ndufs7 – NADH dehydrogenase [ubiquinone] iron-sulfur protein 7, mitochondrial in Danio rerio

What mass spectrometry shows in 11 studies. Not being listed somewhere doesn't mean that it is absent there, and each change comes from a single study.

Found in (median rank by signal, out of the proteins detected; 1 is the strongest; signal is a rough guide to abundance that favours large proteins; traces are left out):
  ventricle | no. 390 of 5000 (1 study)
  atrium | no. 480 of 5300 (1 study)
  heart atrium | no. 400 of 830 (1 study)
  liver | no. 1000 of 5200 (1 study)
  embryo | no. 1000 of 3800 (1 study)
  larva | no. 1000 of 3700 (2 studies, 670 to 1300)
  larval trunk | no. 1300 of 5700 (1 study)
  heart | no. 710 of 1200 (1 study)
  eye | no. 1300 of 2700 (1 study)
  PAC2 cells | no. 2600 of 6400 (1 study)
  sperm | no. 2600 of 4700 (1 study)

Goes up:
  zebrafish PAC2 embryonic cell line cultured cells; day 14 (stationary phase) vs day 8 (exponential phase): 1.5x (n=4)